Chlorocebus sabaeus CCT6A (Chaperonin containing TCP1 subunit 6A)

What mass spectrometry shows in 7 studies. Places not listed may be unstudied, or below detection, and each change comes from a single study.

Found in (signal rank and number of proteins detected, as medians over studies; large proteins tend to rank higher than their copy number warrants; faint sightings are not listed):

• Vero E6 cells (Chlorocebus sabaeus with Severe acute respiratory syndrome coronavirus 2): rank 65 of 2900 (6 studies, 21 to 230)
• Vero E6 cells: rank 99 of 5100 (2 studies, 19 to 180)
• COS-7 cells: rank 190 of 7900 (1 study)